Title: rpsG (30S ribosomal protein S7) in Citrobacter rodentium

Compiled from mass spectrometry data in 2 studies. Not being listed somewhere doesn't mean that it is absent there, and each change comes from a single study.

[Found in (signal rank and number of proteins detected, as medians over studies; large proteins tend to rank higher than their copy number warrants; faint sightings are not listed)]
* colon epithelium (Mus musculus with Citrobacter rodentium) — no. 3900 of 6300 (1 study)

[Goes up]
* EpCAM+ colonic epithelial cells sorted from distal colon of C57BL/6 mice; wild-type C. rodentium-attached cells (6 dpi) vs uninfected: 38-fold (n=3)
* EpCAM+ colonic epithelial cells sorted from distal colon of C57BL/6 mice; CRM12 C. rodentium-attached cells (6 dpi) vs uninfected: 12-fold (n=3)
* EpCAM+ colonic epithelial cells sorted from distal colon of C57BL/6 mice; C. rodentium-attached vs non-attached cells, wild-type infection at 6 dpi: 18-fold (n=3)
* EpCAM+ colonic epithelial cells sorted from distal colon of C57BL/6 mice; C. rodentium-attached vs non-attached cells, CRM12 infection at 6 dpi: 5.5-fold (n=3)